## si:dkey-261m9.6 – Histone H2B in Danio rerio

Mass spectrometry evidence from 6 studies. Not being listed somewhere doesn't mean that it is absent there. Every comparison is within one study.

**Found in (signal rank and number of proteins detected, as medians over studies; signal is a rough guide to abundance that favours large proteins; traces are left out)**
* larva  no. 3 of 6000 (1 study)
* gut  no. 10 of 480 (1 study)
* heart  no. 30 of 1200 (1 study)
* eye  no. 28 of 560 (1 study)
* heart ventricle  no. 26 of 440 (1 study)
* sperm  no. 840 of 4700 (1 study)

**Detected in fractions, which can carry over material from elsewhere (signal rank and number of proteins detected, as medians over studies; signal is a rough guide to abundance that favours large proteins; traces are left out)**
* heart ventricle, decellularized extracellular matrix  no. 25 of 360 (1 study)
* heart ventricle, half-decellularized extracellular matrix  no. 42 of 370 (1 study)

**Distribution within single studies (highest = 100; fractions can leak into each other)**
* fractions of heart ventricle: decellularized extracellular matrix 100, whole 77, half-decellularized extracellular matrix 48